== Flnb Filamin, beta, Cricetulus griseus ==

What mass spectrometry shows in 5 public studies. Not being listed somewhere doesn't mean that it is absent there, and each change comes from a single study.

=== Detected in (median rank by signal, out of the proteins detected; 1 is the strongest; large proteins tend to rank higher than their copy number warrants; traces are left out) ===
- CHO-K1GS cells  #26 of 4700 (1 study)
- CHO-K1 cells  #42 of 3700 (4 studies, 8 to 420)

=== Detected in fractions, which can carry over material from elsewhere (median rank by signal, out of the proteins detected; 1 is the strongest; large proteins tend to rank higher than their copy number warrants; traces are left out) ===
- CHO-K1 cells, microvesicles  #37 of 300 (1 study)
- CHO cells, culture medium  #150 of 1400 (1 study)
- CHO-K1 cells, extracellular vesicles  #80 of 280 (1 study)

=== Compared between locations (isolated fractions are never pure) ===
- Cricetulus griseus CHO-K1 cells; small extracellular vesicles vs microvesicles, logarithmic phase: 2.9× lower (n=2)
- Cricetulus griseus CHO-K1 cells; small extracellular vesicles vs soluble host cell protein, late death phase: 6.6× higher (n=2)